Cavia porcellus AP2A1, AP-2 complex subunit alpha

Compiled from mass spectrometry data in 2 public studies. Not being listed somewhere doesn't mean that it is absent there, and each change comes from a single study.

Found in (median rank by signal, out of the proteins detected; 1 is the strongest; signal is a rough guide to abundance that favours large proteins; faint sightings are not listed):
- retina	#100 of 6600 (1 study)
- choroid	#120 of 6700 (1 study)
- sclera	#110 of 6100 (1 study)

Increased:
- aortic constriction plus isoproterenol heart failure vs sham control — left ventricle free wall of guinea pig hearts — 1.3x (n=4)